PI O-16:0_22:6

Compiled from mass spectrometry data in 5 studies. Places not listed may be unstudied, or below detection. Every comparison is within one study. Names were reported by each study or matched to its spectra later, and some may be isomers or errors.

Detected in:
* basal ganglia (Mus musculus): 2 studies
* cerebellum (Mus musculus): 2 studies
* cerebral cortex (Mus musculus): 2 studies
* hippocampus (Mus musculus): 2 studies
* hypothalamus (Mus musculus): 2 studies
* medulla (Mus musculus): 2 studies
* midbrain (Mus musculus): 2 studies
* olfactory bulb (Mus musculus): 2 studies
* pons (Mus musculus): 2 studies
* thalamus (Mus musculus): 2 studies
* HEK293 cells (Homo sapiens): 1 study
* kidney (Mus musculus): 1 study
* testis (Mus musculus): 1 study
* lung airways (Mus musculus): 1 study
* bone marrow-derived macrophages (Mus musculus): 1 study

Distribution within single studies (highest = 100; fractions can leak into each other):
* Mus musculus: cerebral cortex 100, olfactory bulb 80, medulla 74, pons 74, down to hippocampus 27

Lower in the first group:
* bone marrow-derived macrophages from mice; LPS plus IFNγ vs untreated: 4.6× (n=4)
* cerebral cortex of male and female C57BL/6NCrl mice; 16 weeks vs 3 weeks old: 1.6× (n=16)

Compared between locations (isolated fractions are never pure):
* brain regions of 92-week-old wild-type C57BL/6N mice; cerebellum vs cerebral cortex: 2× lower (n=16)
* brain regions of 92-week-old wild-type C57BL/6N mice; hippocampus vs cerebral cortex: 2.8× lower (n=16)